## Chlamydomonas reinhardtii CHLRE_04g222800v5 LciD

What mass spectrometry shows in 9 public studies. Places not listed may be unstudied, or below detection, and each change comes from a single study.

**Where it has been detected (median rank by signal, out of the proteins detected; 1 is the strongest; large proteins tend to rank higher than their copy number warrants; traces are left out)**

- cultured cells: #610 of 1900 (8 studies, middle half 310 to 860)

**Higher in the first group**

- Chlamydomonas reinhardtii CC-4349 cells grown photoautotrophically | very low CO2 (24 h) vs high CO2, in wild type | 11-fold (n=6)
- Chlamydomonas reinhardtii CC-4349 cells grown photoautotrophically | very low CO2 (24 h) vs high CO2, in CP12 deletion mutant | 19-fold (n=6)